Uncharacterized protein (LOC123182800), Triticum aestivum

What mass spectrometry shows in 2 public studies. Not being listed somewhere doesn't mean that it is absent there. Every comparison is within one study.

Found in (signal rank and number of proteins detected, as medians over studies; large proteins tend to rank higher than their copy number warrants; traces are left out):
- leaf — no. 540 of 4100 (1 study)
- root — no. 2600 of 6100 (1 study)

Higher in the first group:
- leaves of hydroponically grown wheat seedlings (cultivar Leningradskaya 6); drought (20% PEG-6000, 8 days) vs control: 1.6-fold (n=3)